## PTMA (Prothymosin alpha), Bos taurus

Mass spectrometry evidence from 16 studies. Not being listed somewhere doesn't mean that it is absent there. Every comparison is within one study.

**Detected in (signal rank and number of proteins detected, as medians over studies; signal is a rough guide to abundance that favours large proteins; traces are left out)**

- testis  no. 210 of 4400 (1 study)
- oocytes  no. 190 of 560 (1 study)
- vitreous humor  no. 290 of 1200 (1 study)
- endometrial epithelial cells  no. 410 of 1700 (1 study)
- cumulus cells  no. 480 of 2100 (1 study)
- corpus luteum  no. 580 of 1700 (1 study)
- arcuate nucleus  no. 1100 of 4300 (1 study)
- rumen epithelium  no. 930 of 3000 (1 study)
- embryo  no. 820 of 1700 (1 study)
- blastocyst  no. 1100 of 2200 (2 studies, 760 to 1300)
- cerebral cortex  no. 810 of 1200 (1 study)
- anterior pituitary  no. 1700 of 3800 (1 study)
- submandibular gland  no. 1600 of 3100 (1 study)
- myoblasts  no. 2200 of 4800 (1 study)

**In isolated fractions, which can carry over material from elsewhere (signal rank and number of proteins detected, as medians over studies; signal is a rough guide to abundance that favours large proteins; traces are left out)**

- rod outer segments, membranes  no. 430 of 2900 (1 study)

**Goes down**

- conventional differentiation medium vs undifferentiated myoblasts in myoblast medium, in primary bovine myoblast lines derived from skeletal muscle and expanded in culture: 3.4-fold (n=2)